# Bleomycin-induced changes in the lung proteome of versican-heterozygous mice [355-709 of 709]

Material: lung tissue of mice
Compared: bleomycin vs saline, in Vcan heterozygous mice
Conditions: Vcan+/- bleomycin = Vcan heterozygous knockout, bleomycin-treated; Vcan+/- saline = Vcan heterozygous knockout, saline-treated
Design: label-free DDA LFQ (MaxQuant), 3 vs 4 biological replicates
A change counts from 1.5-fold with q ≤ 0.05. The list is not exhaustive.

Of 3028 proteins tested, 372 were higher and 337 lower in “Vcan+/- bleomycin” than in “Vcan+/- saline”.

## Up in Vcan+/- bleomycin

| Gene | Accession | Protein | Factor |
| --- | --- | --- | --- |
| Dnajc13 | D4AFX7 | DnaJ heat shock protein family (Hsp40) member C13 | 2.3× |
| Serpinh1 | P19324 | Serpin H1 | 2.3× |
| Scd1/Scd3/Scd2 | P13516 | Acyl-CoA desaturase 1 | 2.3× |
| Tf | Q921I1 | Serotransferrin | 2.3× |
| Alb | P07724 | Albumin | 2.3× |
| Ptprc | P06800 | Receptor-type tyrosine-protein phosphatase C | 2.3× |
| H2-Aa | P14434 | H-2 class II histocompatibility antigen, A-B alpha chain | 2.3× |
| Pgm1 | Q9D0F9 | Phosphoglucomutase-1 | 2.3× |
| Nars1 | Q8BP47 | Asparagine--tRNA ligase, cytoplasmic | 2.3× |
| Scpep1 | Q920A5 | Retinoid-inducible serine carboxypeptidase | 2.3× |
| Lgals3 | P16110 | Galectin-3 | 2.3× |
| Ndufab1 | Q9CR21 | Acyl carrier protein, mitochondrial | 2.3× |
| Rack1 | P68040 | Small ribosomal subunit protein RACK1 | 2.2× |
| Akr1b10 | G5E895 | aldose reductase | 2.2× |
| Wls | Q6DID7 | Protein wntless homolog | 2.2× |
| Cd74 | P04441 | H-2 class II histocompatibility antigen gamma chain | 2.2× |
| Gorasp2 | Q99JX3 | Golgi reassembly-stacking protein 2 | 2.2× |
| Serpina1c/Serpina1a | Q00896 | Alpha-1-antitrypsin 1-3 | 2.2× |
| Naalad2 | Q9CZR2 | N-acetylated-alpha-linked acidic dipeptidase 2 | 2.2× |
| Rplp1 | P47955 | Large ribosomal subunit protein P1 | 2.2× |
| Aco1 | P28271 | Cytoplasmic aconitate hydratase | 2.2× |
| Ergic2 | Q9CR89 | Endoplasmic reticulum-Golgi intermediate compartment protein 2 | 2.2× |
| Steap4 | Q923B6 | Metalloreductase STEAP4 | 2.2× |
| Ckap4 | Q8BMK4 | Cytoskeleton-associated protein 4 | 2.2× |
| Ifi30 | Q9ESY9 | Gamma-interferon-inducible lysosomal thiol reductase | 2.2× |
| Efhd2 | Q9D8Y0 | EF-hand domain-containing protein D2 | 2.2× |
| Thy1 | P01831 | Thy-1 membrane glycoprotein | 2.1× |
| Me2 | Q99KE1 | NAD-dependent malic enzyme, mitochondrial | 2.1× |
| Pld3 | O35405 | 5'-3' exonuclease PLD3 | 2.1× |
| Actbl2 | Q8BFZ3 | Beta-actin-like protein 2 | 2.1× |
| Apoh | Q01339 | Beta-2-glycoprotein 1 | 2.1× |
| Pdlim7 | Q3TJD7 | PDZ and LIM domain protein 7 | 2.1× |
| Cstb | Q62426 | Cystatin-B | 2.1× |
| Stx18 | Q8VDS8 | Syntaxin-18 | 2.1× |
| Apex1 | P28352 | DNA repair nuclease/redox regulator APEX1 | 2.1× |
| Cyp4f16 | Q99N17 | Cytochrome P450 CYP4F16 | 2.1× |
| Zfpl1 | Q9DB43 | Zinc finger protein-like 1 | 2.1× |
| Sec11c | Q9D8V7 | Signal peptidase complex catalytic subunit SEC11C | 2.1× |
| Eif2s2 | Q99L45 | Eukaryotic translation initiation factor 2 subunit 2 | 2.1× |
| Ntn1 | O09118 | Netrin-1 | 2× |
| mt-Nd2 | P03893 | NADH-ubiquinone oxidoreductase chain 2 | 2× |
| Tomm40 | Q9QYA2 | Mitochondrial import receptor subunit TOM40 homolog | 2× |
| S100a4 | P07091 | Protein S100-A4 | 2× |
| Stau1 | Q9Z108 | Double-stranded RNA-binding protein Staufen homolog 1 | 2× |
| Metap1 | Q8BP48 | Methionine aminopeptidase 1 | 2× |
| Lcp1 | Q61233 | Plastin-2 | 2× |
| Snrnp40 | Q6PE01 | U5 small nuclear ribonucleoprotein 40 kDa protein | 2× |
| Ctsc | P97821 | Dipeptidyl peptidase 1 | 2× |
| Otulinl | Q3TVP5 | Inactive ubiquitin thioesterase OTULINL | 2× |
| Mtnd1 | P03888 | NADH-ubiquinone oxidoreductase chain 1 | 2× |
| Fndc3b | Q6NWW9 | Fibronectin type III domain-containing protein 3B | 2× |
| Epx | P49290 | Eosinophil peroxidase | 2× |
| Pml | Q60953 | Protein PML | 2× |
| Tmem176b | Q9R1Q6 | Transmembrane protein 176B | 2× |
| Nmt1 | O70310 | Glycylpeptide N-tetradecanoyltransferase 1 | 2× |
| Tmem87a | Q8BXN9 | Transmembrane protein 87A | 2× |
| Ckb | Q04447 | Creatine kinase B-type | 2× |
| Aprt | P08030 | Adenine phosphoribosyltransferase | 1.9× |
| Uap1l1 | Q3TW96 | UDP-N-acetylhexosamine pyrophosphorylase-like protein 1 | 1.9× |
| Metap2 | O08663 | Methionine aminopeptidase 2 | 1.9× |
| Bcat2 | O35855 | Branched-chain-amino-acid aminotransferase, mitochondrial | 1.9× |
| Serbp1 | Q9CY58 | SERPINE1 mRNA-binding protein 1 | 1.9× |
| Spcs3 | Q6ZWQ7 | Signal peptidase complex subunit 3 | 1.9× |
| Clptm1 | Q8VBZ3 | Putative lipid scramblase CLPTM1 | 1.9× |
| Ipo9 | Q91YE6 | Importin-9 | 1.9× |
| Prkcd | P28867 | Protein kinase C delta type | 1.9× |
| Sparc | P07214 | SPARC | 1.9× |
| Thoc2 | B1AZI6 | THO complex subunit 2 | 1.9× |
| Acads | Q07417 | Short-chain specific acyl-CoA dehydrogenase, mitochondrial | 1.9× |
| Rpl32 | P62911 | Large ribosomal subunit protein eL32 | 1.9× |
| Nup205 | A0A0J9YUD5 | Nucleoporin 205 | 1.9× |
| Tmtc3 | Q8BRH0 | Protein O-mannosyl-transferase TMTC3 | 1.9× |
| Abhd12 | Q99LR1 | Lysophosphatidylserine lipase ABHD12 | 1.9× |
| H2-Ab1 | P14483 | H-2 class II histocompatibility antigen, A beta chain | 1.9× |
| Atp13a1 | Q9EPE9 | Endoplasmic reticulum transmembrane helix translocase | 1.9× |
| Fads2 | Q9Z0R9 | Acyl-CoA 6-desaturase | 1.9× |
| Lsp1 | P19973 | Lymphocyte-specific protein 1 | 1.9× |
| Mlec | Q6ZQI3 | Malectin | 1.9× |
| Sec23a | Q01405 | Protein transport protein Sec23A | 1.9× |
| Lrrc8c | Q8R502 | Volume-regulated anion channel subunit LRRC8C | 1.9× |
| Bax | Q07813 | Apoptosis regulator BAX | 1.9× |
| Serpina1d | Q00897 | Alpha-1-antitrypsin 1-4 | 1.9× |
| Galnt1 | O08912 | Polypeptide N-acetylgalactosaminyltransferase 1 | 1.8× |
| Fermt3 | Q8K1B8 | Fermitin family homolog 3 | 1.8× |
| P4ha2 | Q60716 | Prolyl 4-hydroxylase subunit alpha-2 | 1.8× |
| Ptpn9 | O35239 | Tyrosine-protein phosphatase non-receptor type 9 | 1.8× |
| Hdlbp | Q8VDJ3 | Vigilin | 1.8× |
| Hs2st1 | Q8R3H7 | Heparan sulfate 2-O-sulfotransferase 1 | 1.8× |
| Bpnt2 | Q80V26 | Golgi-resident adenosine 3',5'-bisphosphate 3'-phosphatase | 1.8× |
| Itgal | P24063 | Integrin alpha-L | 1.8× |
| Tmem38b | Q9DAV9 | Trimeric intracellular cation channel type B | 1.8× |
| Cpne3 | Q8BT60 | Copine-3 | 1.8× |
| Lrrc59 | Q922Q8 | Leucine-rich repeat-containing protein 59 | 1.8× |
| Arcn1 | Q5XJY5 | Coatomer subunit delta | 1.8× |
| Tm9sf4 | Q8BH24 | Transmembrane 9 superfamily member 4 | 1.8× |
| Myo1f | P70248 | Unconventional myosin-If | 1.8× |
| Ufd1 | P70362 | Ubiquitin recognition factor in ER-associated degradation protein 1 | 1.8× |
| Lamp2 | P17047 | Lysosome-associated membrane glycoprotein 2 | 1.8× |
| Bri3bp | Q8BXV2 | BRI3-binding protein | 1.8× |
| Pex14 | Q9R0A0 | Peroxisomal membrane protein PEX14 | 1.8× |
| Yif1b | Q9CX30 | Protein YIF1B | 1.8× |
| Vmp1 | Q99KU0 | Vacuole membrane protein 1 | 1.8× |
| Ndnf | Q8C119 | Protein NDNF | 1.8× |
| Grn | P28798 | Progranulin | 1.8× |
| Soat1 | Q61263 | Sterol O-acyltransferase 1 | 1.8× |
| Rpl28 | P41105 | Large ribosomal subunit protein eL28 | 1.8× |
| Arhgdib | Q61599 | Rho GDP-dissociation inhibitor 2 | 1.8× |
| Lrpap1 | P55302 | Alpha-2-macroglobulin receptor-associated protein | 1.8× |
| Nomo1 | Q6GQT9 | BOS complex subunit NOMO1 | 1.7× |
| Pfn1 | P62962 | Profilin-1 | 1.7× |
| Srd5a3 | Q9WUP4 | Polyprenal reductase | 1.7× |
| Fcgrt | Q61559 | IgG receptor FcRn large subunit p51 | 1.7× |
| Ipo5 | Q8BKC5 | Importin-5 | 1.7× |
| Rbm3 | O89086 | RNA-binding protein 3 | 1.7× |
| Pgap1 | Q3UUQ7 | GPI inositol-deacylase | 1.7× |
| Serpina3k | P07759 | Serine protease inhibitor A3K | 1.7× |
| Prrc1 | Q3UPH1 | Protein PRRC1 | 1.7× |
| Igfbp7 | Q61581 | Insulin-like growth factor-binding protein 7 | 1.7× |
| Ostc | Q78XF5 | Oligosaccharyltransferase complex subunit OSTC | 1.7× |
| Ahsg | P29699 | Alpha-2-HS-glycoprotein | 1.7× |
| Cd44 | P15379 | CD44 antigen | 1.7× |
| Mki67 | E9PVX6 | Proliferation marker protein Ki-67 | 1.7× |
| Glg1 | Q61543 | Golgi apparatus protein 1 | 1.7× |
| Golim4 | Q8BXA1 | Golgi integral membrane protein 4 | 1.7× |
| Esd | Q9R0P3 | S-formylglutathione hydrolase | 1.7× |
| Cald1 | Q8VCQ8 | Caldesmon 1 | 1.7× |
| Pbxip1 | Q3TVI8 | Pre-B-cell leukemia transcription factor-interacting protein 1 | 1.7× |
| Psmb8 | P28063 | Proteasome subunit beta type-8 | 1.7× |
| Snrnp70 | Q62376 | U1 small nuclear ribonucleoprotein 70 kDa | 1.7× |
| Mpdu1 | Q9R0Q9 | Mannose-P-dolichol utilization defect 1 protein | 1.7× |
| Atp6v0d1 | P51863 | V-type proton ATPase subunit d 1 | 1.7× |
| Ldha | P06151 | L-lactate dehydrogenase A chain | 1.7× |
| Ssr1 | Q9CY50 | Translocon-associated protein subunit alpha | 1.7× |
| Pmpcb | Q9CXT8 | Mitochondrial-processing peptidase subunit beta | 1.7× |
| Derl2 | Q8BNI4 | Derlin-2 | 1.7× |
| Mtnd4 | P03911 | NADH-ubiquinone oxidoreductase chain 4 | 1.7× |
| Lclat1 | Q3UN02 | Lysocardiolipin acyltransferase 1 | 1.7× |
| Dnajc10 | Q9DC23 | DnaJ homolog subfamily C member 10 | 1.7× |
| Tmed2 | Q9R0Q3 | Transmembrane emp24 domain-containing protein 2 | 1.7× |
| Arl6ip5 | Q8R5J9 | PRA1 family protein 3 | 1.7× |
| Glipr2 | Q9CYL5 | Golgi-associated plant pathogenesis-related protein 1 | 1.7× |
| Rab4b | Q91ZR1 | Ras-related protein Rab-4B | 1.7× |
| Arpc1b | Q9WV32 | Actin-related protein 2/3 complex subunit 1B | 1.6× |
| Nup160 | Q9Z0W3 | Nuclear pore complex protein Nup160 | 1.6× |
| Osmr | O70458 | Oncostatin-M-specific receptor subunit beta | 1.6× |
| Asph | Q8BSY0 | Aspartyl/asparaginyl beta-hydroxylase | 1.6× |
| Atp6v0c | P63082 | V-type proton ATPase 16 kDa proteolipid subunit c | 1.6× |
| Esyt1 | Q3U7R1 | Extended synaptotagmin-1 | 1.6× |
| Psap | Q61207 | Prosaposin | 1.6× |
| Tmem167a | Q9CR64 | Protein kish-A | 1.6× |
| Calu | Q6XLQ8 | Calumenin | 1.6× |
| Trap1 | Q9CQN1 | Heat shock protein 75 kDa, mitochondrial | 1.6× |
| Tbl2 | Q9R099 | Transducin beta-like protein 2 | 1.6× |
| Tm9sf2 | P58021 | Transmembrane 9 superfamily member 2 | 1.6× |
| Mical1 | Q8VDP3 | [F-actin]-monooxygenase MICAL1 | 1.6× |
| Tap1 | P21958 | Antigen peptide transporter 1 | 1.6× |
| Cbr4 | Q91VT4 | 3-oxoacyl-[acyl-carrier-protein] reductase | 1.6× |
| Coro1c | Q9WUM4 | Coronin-1C | 1.6× |
| Mvp | Q9EQK5 | Major vault protein | 1.6× |
| Pigs | Q6PD26 | GPI-anchor transamidase component PIGS | 1.6× |
| Rps12 | P63323 | Small ribosomal subunit protein eS12 | 1.6× |
| Adpgk | Q8VDL4 | ADP-dependent glucokinase | 1.6× |
| Actn1 | A1BN54 | F-actin cross-linking protein | 1.6× |
| Lamp1 | P11438 | Lysosome-associated membrane glycoprotein 1 | 1.6× |
| Srpra | Q9DBG7 | Signal recognition particle receptor subunit alpha | 1.6× |
| Acot9/Acot10 | Q9R0X4 | Acyl-coenzyme A thioesterase 9, mitochondrial | 1.6× |
| Sec63 | Q8VHE0 | Translocation protein SEC63 homolog | 1.5× |
| Rpl5 | P47962 | Large ribosomal subunit protein uL18 | 1.5× |
| Bphl | Q8R164 | Serine hydrolase BPHL | 1.5× |
| Dst | Q91ZU6 | Dystonin | 1.5× |
| Nt5dc2 | Q91X76 | 5'-nucleotidase domain containing 2 | 1.5× |
| Krt18 | P05784 | Keratin, type I cytoskeletal 18 | 1.5× |
| Prdx5 | P99029 | Peroxiredoxin-5, mitochondrial | 1.5× |
| Erp29 | P57759 | Endoplasmic reticulum resident protein 29 | 1.5× |
| Ptpn1 | P35821 | Tyrosine-protein phosphatase non-receptor type 1 | 1.5× |
| Dad1 | P61804 | Dolichyl-diphosphooligosaccharide--protein glycosyltransferase subunit DAD1 | 1.5× |
| Lactb | Q9EP89 | Serine beta-lactamase-like protein LACTB, mitochondrial | 1.5× |
| Rpl17 | Q9CPR4 | Large ribosomal subunit protein uL22 | 1.5× |
| Ggcx | Q9QYC7 | Vitamin K-dependent gamma-carboxylase | 1.5× |
| Hmox2 | O70252 | Heme oxygenase 2 | 1.5× |
| Irgm1 | Q60766 | Immunity-related GTPase family M protein 1 | 1.5× |

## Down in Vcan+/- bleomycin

| Gene name | Accession | Name | Factor |
| --- | --- | --- | --- |
| Plcb4 | Q91UZ1 | Phosphoinositide phospholipase C | 2× |
| Eva1b | Q8K2Y3 | Protein eva-1 homolog B | 1.9× |
| Cldn5 | O54942 | Claudin-5 | 1.9× |
| Arhgef26 | D3YYY8 | Rho guanine nucleotide exchange factor 26 | 1.9× |
| Hspa12b | Q9CZJ2 | Heat shock 70 kDa protein 12B | 1.9× |
| Itga3 | Q62470 | Integrin alpha-3 | 1.9× |
| Ces1d | Q8VCT4 | Carboxylesterase 1D | 1.9× |
| Epb41 | P48193 | Protein 4.1 | 1.9× |
| Lims2 | Q91XD2 | LIM and senescent cell antigen-like-containing domain protein 2 | 1.9× |
| Myo1c | Q9WTI7 | Unconventional myosin-Ic | 1.9× |
| Cyria | Q8BHZ0 | CYFIP-related Rac1 interactor A | 1.9× |
| Pcca | Q91ZA3 | Propionyl-CoA carboxylase alpha chain, mitochondrial | 1.9× |
| Abca8b | Q8K440 | ABC-type organic anion transporter ABCA8B | 1.9× |
| Rsu1 | Q01730 | Ras suppressor protein 1 | 1.9× |
| Ptpre | P49446 | Receptor-type tyrosine-protein phosphatase epsilon | 1.9× |
| H2bc4/H2bc18/H2bc9/… | Q6ZWY9 | Histone H2B type 1-C/E/G | 1.9× |
| Sgcd | P82347 | Delta-sarcoglycan | 1.9× |
| Myo1b | P46735 | Unconventional myosin-Ib | 1.9× |
| H4c1 | P62806 | Histone H4 | 1.9× |
| Dnajb6 | O54946 | DnaJ homolog subfamily B member 6 | 1.9× |
| Clic5 | Q8BXK9 | Chloride intracellular channel protein 5 | 1.9× |
| Hnrnpr | Q8VHM5 | Heterogeneous nuclear ribonucleoprotein Q | 1.9× |
| Lmo7 | F6VG99 | LIM domain only 7 | 1.9× |
| Ppp1ca | P62137 | Serine/threonine-protein phosphatase PP1-alpha catalytic subunit | 1.9× |
| Prcp | Q7TMR0 | Lysosomal Pro-X carboxypeptidase | 1.9× |
| Them6 | Q80ZW2 | Protein THEM6 | 1.9× |
| Cisd1 | Q91WS0 | CDGSH iron-sulfur domain-containing protein 1 | 1.9× |
| Rab5b | P61021 | Ras-related protein Rab-5B | 1.9× |
| Qki | Q9QYS9 | KH domain-containing RNA-binding protein QKI | 1.9× |
| Ilk | O55222 | Scaffold protein ILK | 1.9× |
| Arhgap31 | A6X8Z5 | Rho GTPase-activating protein 31 | 1.9× |
| Ppl | Q9R269 | Periplakin | 1.9× |
| Dlg1 | Q811D0 | Disks large homolog 1 | 1.9× |
| Yes1 | Q04736 | Tyrosine-protein kinase Yes | 1.8× |
| Mindy1 | Q76LS9 | Ubiquitin carboxyl-terminal hydrolase MINDY-1 | 1.8× |
| Aqp5 | Q9WTY4 | Aquaporin-5 | 1.8× |
| Tspan7 | Q62283 | Tetraspanin-7 | 1.8× |
| Lrrc1 | Q80VQ1 | Leucine-rich repeat-containing protein 1 | 1.8× |
| Gdpd1 | Q9CRY7 | Lysophospholipase D GDPD1 | 1.8× |
| Lyve1 | Q8BHC0 | Lymphatic vessel endothelial hyaluronic acid receptor 1 | 1.8× |
| Epcam | Q99JW5 | Epithelial cell adhesion molecule | 1.8× |
| Tubb4a | Q9D6F9 | Tubulin beta-4A chain | 1.8× |
| Ecscr | Q3TZW0 | Endothelial cell-specific chemotaxis regulator | 1.8× |
| Efnb2 | P52800 | Ephrin-B2 | 1.8× |
| Epb41l5 | Q8BGS1 | Band 4.1-like protein 5 | 1.8× |
| Myo5b | P21271 | Unconventional myosin-Vb | 1.8× |
| Src | P05480 | Proto-oncogene tyrosine-protein kinase Src | 1.8× |
| Acvrl1 | Q61288 | Activin receptor type-1-like | 1.8× |
| Myct1 | Q8R411 | Myc target protein 1 | 1.8× |
| Fermt2 | Q8CIB5 | Fermitin family homolog 2 | 1.8× |
| Homer3 | Q99JP6 | Homer protein homolog 3 | 1.8× |
| Pag1 | Q3U1F9 | Phosphoprotein associated with glycosphingolipid-enriched microdomains 1 | 1.8× |
| Syne2 | Q6ZWQ0 | Nesprin-2 | 1.8× |
| Ptprm | P28828 | Receptor-type tyrosine-protein phosphatase mu | 1.8× |
| Tfam | P40630 | Transcription factor A, mitochondrial | 1.8× |
| Cox7a2 | P48771 | Cytochrome c oxidase subunit 7A2, mitochondrial | 1.8× |
| Afap1l1 | Q8BZI0 | Actin filament-associated protein 1-like 1 | 1.8× |
| Dctn3 | Q9Z0Y1 | Dynactin subunit 3 | 1.8× |
| Hsd11b1 | P50172 | 11-beta-hydroxysteroid dehydrogenase 1 | 1.8× |
| Sntb2 | Q61235 | Beta-2-syntrophin | 1.8× |
| Npr1 | P18293 | Atrial natriuretic peptide receptor 1 | 1.8× |
| Heg1 | E9Q7X6 | Protein HEG homolog 1 | 1.8× |
| Cxadr | P97792 | Coxsackievirus and adenovirus receptor homolog | 1.8× |
| Dctn4 | Q8CBY8 | Dynactin subunit 4 | 1.8× |
| Tmem63b | Q3TWI9 | Mechanosensitive cation channel TMEM63B | 1.8× |
| Kank2 | Q8BX02 | KN motif and ankyrin repeat domain-containing protein 2 | 1.8× |
| Parvb | Q9ES46 | Beta-parvin | 1.8× |
| Sftpc | P21841 | Surfactant protein C | 1.8× |
| Tmem119 | Q8R138 | Transmembrane protein 119 | 1.8× |
| Parva | Q9EPC1 | Alpha-parvin | 1.7× |
| Eif4a2 | P10630 | Eukaryotic initiation factor 4A-II | 1.7× |
| Ilf3 | Q9Z1X4 | Interleukin enhancer-binding factor 3 | 1.7× |
| Aldh3b1 | Q80VQ0 | Aldehyde dehydrogenase family 3 member B1 | 1.7× |
| Cdh5 | P55284 | Cadherin-5 | 1.7× |
| Dmd | P11531 | Dystrophin | 1.7× |
| Utrn | E9Q6R7 | Utrophin | 1.7× |
| Pgrmc1 | O55022 | Membrane-associated progesterone receptor component 1 | 1.7× |
| Myo6 | Q64331 | Unconventional myosin-VI | 1.7× |
| Vcl | Q64727 | Vinculin | 1.7× |
| Tns3 | Q5SSZ5 | Tensin-3 | 1.7× |
| Arap3 | Q8R5G7 | Arf-GAP with Rho-GAP domain, ANK repeat and PH domain-containing protein 3 | 1.7× |
| Cd36 | Q08857 | Platelet glycoprotein 4 | 1.7× |
| Cox6c | Q9CPQ1 | Cytochrome c oxidase subunit 6C | 1.7× |
| Prkaca | P05132 | cAMP-dependent protein kinase catalytic subunit alpha | 1.7× |
| Bcam | Q9R069 | Basal cell adhesion molecule | 1.7× |
| Selenbp1/Selenbp2 | P17563 | Methanethiol oxidase | 1.7× |
| Enpep | P16406 | Glutamyl aminopeptidase | 1.7× |
| Arhgef12 | Q8R4H2 | Rho guanine nucleotide exchange factor 12 | 1.7× |
| Slc25a42 | Q8R0Y8 | Mitochondrial coenzyme A transporter SLC25A42 | 1.7× |
| Gna13 | P27601 | Guanine nucleotide-binding protein subunit alpha-13 | 1.7× |
| Mpp2 | Q9WV34 | MAGUK p55 subfamily member 2 | 1.7× |
| Epn2 | Q8CHU3 | Epsin-2 | 1.7× |
| Hnrnpu | Q8VEK3 | Heterogeneous nuclear ribonucleoprotein U | 1.7× |
| Rdx | P26043 | Radixin | 1.7× |
| Afdn | Q9QZQ1 | Afadin | 1.7× |
| Sun1 | Q9D666 | SUN domain-containing protein 1 | 1.7× |
| Cyp2s1 | Q9DBX6 | Cytochrome P450 2S1 | 1.7× |
| Myo1d | Q5SYD0 | Unconventional myosin-Id | 1.7× |
| Slc12a2 | P55012 | Solute carrier family 12 member 2 | 1.7× |
| Zyx | Q62523 | Zyxin | 1.7× |
| Tek | Q02858 | Angiopoietin-1 receptor | 1.7× |
| Sod1 | P08228 | Superoxide dismutase [Cu-Zn] | 1.7× |
| Sec14l3 | Q5SQ27 | SEC14-like 3 (S. cerevisiae) | 1.7× |
| Ctnna1 | P26231 | Catenin alpha-1 | 1.7× |
| Cyb5b | Q9CQX2 | Cytochrome b5 type B | 1.7× |
| Cd2ap | Q9JLQ0 | CD2-associated protein | 1.7× |
| Numa1 | E9Q7G0 | Nuclear mitotic apparatus protein 1 | 1.7× |
| Mtfr1l | Q9CWE0 | Mitochondrial fission regulator 1-like | 1.7× |
| Atp5pd | Q9DCX2 | ATP synthase peripheral stalk subunit d, mitochondrial | 1.7× |
| Gimap4 | Q99JY3 | GTPase IMAP family member 4 | 1.7× |
| Gnaq | P21279 | Guanine nucleotide-binding protein G(q) subunit alpha | 1.6× |
| Stxbp1 | O08599 | Syntaxin-binding protein 1 | 1.6× |
| Prkch | P23298 | Protein kinase C eta type | 1.6× |
| Slc39a4 | Q78IQ7 | Zinc transporter ZIP4 | 1.6× |
| Eefsec | Q9JHW4 | Selenocysteine-specific elongation factor | 1.6× |
| Tspan8 | Q8R3G9 | Tetraspanin-8 | 1.6× |
| Faah | O08914 | Fatty-acid amide hydrolase 1 | 1.6× |
| Add1 | Q9QYC0 | Alpha-adducin | 1.6× |
| Ralb | Q9JIW9 | Ras-related protein Ral-B | 1.6× |
| Rasip1 | Q3U0S6 | Ras-interacting protein 1 | 1.6× |
| Rac1/Rac3 | P63001 | Ras-related C3 botulinum toxin substrate 1 | 1.6× |
| Slc25a35 | Q5SWT3 | Solute carrier family 25 member 35 | 1.6× |
| Slc43a3 | A2AVZ9 | Equilibrative nucleobase transporter 1 | 1.6× |
| Lims1 | E9QP62 | LIM and senescent cell antigen-like-containing domain protein | 1.6× |
| Cadm1 | Q8R5M8 | Cell adhesion molecule 1 | 1.6× |
| Lmnb2 | P21619 | Lamin-B2 | 1.6× |
| Rab11fip1/Rab11fip2 | Q9D620 | Rab11 family-interacting protein 1 | 1.6× |
| Msn | P26041 | Moesin | 1.6× |
| Fmo5 | P97872 | Flavin-containing monooxygenase 5 | 1.6× |
| Prkci | Q62074 | Protein kinase C iota type | 1.6× |
| Srrm2 | Q8BTI8 | Serine/arginine repetitive matrix protein 2 | 1.6× |
| Mprip | Q5SWZ5 | Myosin phosphatase Rho-interacting protein | 1.6× |
| Tagln2 | Q9WVA4 | Transgelin-2 | 1.6× |
| Actg1 | P63260 | Actin, cytoplasmic 2 | 1.6× |
| Dpysl2 | O08553 | Dihydropyrimidinase-related protein 2 | 1.6× |
| Stx7 | O70439 | Syntaxin-7 | 1.6× |
| Tmem65 | Q4VAE3 | Transmembrane protein 65 | 1.6× |
| S1pr1 | O08530 | Sphingosine 1-phosphate receptor 1 | 1.6× |
| Mbnl1 | Q9JKP5 | Muscleblind-like protein 1 | 1.6× |
| Inpp5a | Q7TNC9 | Inositol polyphosphate-5-phosphatase A | 1.6× |
| Rras | P10833 | Ras-related protein R-Ras | 1.6× |
| Aldh3a2 | P47740 | Aldehyde dehydrogenase family 3 member A2 | 1.6× |
| Stk24 | Q99KH8 | Serine/threonine-protein kinase 24 | 1.6× |
| Dnaja3 | Q99M87 | DnaJ homolog subfamily A member 3, mitochondrial | 1.6× |
| Tnxb | O35452 | Tenascin X | 1.6× |
| Ddt | G3UZN1 | D-dopachrome decarboxylase | 1.6× |
| Pxn | Q8VI36 | Paxillin | 1.6× |
| Ablim1 | Q8K4G5 | Actin-binding LIM protein 1 | 1.6× |
| Ppp3ca/Ppp3cb | P63328 | Protein phosphatase 3 catalytic subunit alpha | 1.6× |
| Slc44a2 | Q8BY89 | Choline transporter-like protein 2 | 1.6× |
| Parp14 | Q2EMV9 | Protein mono-ADP-ribosyltransferase PARP14 | 1.6× |
| Cdh1 | P09803 | Cadherin-1 | 1.6× |
| Ddah2 | Q99LD8 | Putative hydrolase DDAH2 | 1.6× |
| Aldh6a1 | Q9EQ20 | Methylmalonate-semialdehyde/malonate-semialdehyde dehydrogenase [acylating], mitochondrial | 1.6× |
| Ezr | P26040 | Ezrin | 1.6× |
| Cyb5a | P56395 | Cytochrome b5 | 1.6× |
| Ctnnd1 | P30999 | Catenin delta-1 | 1.6× |
| Tspan9 | Q8BJU2 | Tetraspanin-9 | 1.6× |
| Atp5mg | Q9CPQ8 | ATP synthase F(0) complex subunit g, mitochondrial | 1.6× |
| Macroh2a2 | Q8CCK0 | Core histone macro-H2A.2 | 1.5× |
| Icam2 | P35330 | Intercellular adhesion molecule 2 | 1.5× |
| Lyn | P25911 | Tyrosine-protein kinase Lyn | 1.5× |
| Rdh12 | Q8BYK4 | Retinol dehydrogenase 12 | 1.5× |
| Septin4 | P28661 | Septin-4 | 1.5× |
| Tgfb1i1 | Q62219 | Transforming growth factor beta-1-induced transcript 1 protein | 1.5× |
| Gss | P51855 | Glutathione synthetase | 1.5× |
| Lmna | P48678 | Prelamin-A/C | 1.5× |
| Pecam1 | Q08481 | Platelet endothelial cell adhesion molecule | 1.5× |
| Abhd14b | Q8VCR7 | Putative protein-lysine deacylase ABHD14B | 1.5× |
| Cryab | P23927 | Alpha-crystallin B chain | 1.5× |
| Chchd3 | Q9CRB9 | MICOS complex subunit Mic19 | 1.5× |
| Pon3 | Q62087 | Serum paraoxonase/lactonase 3 | 1.5× |
| H2az2/H2az1 | Q3THW5 | Histone H2A.V | 1.5× |
| Rab21 | P35282 | Ras-related protein Rab-21 | 1.5× |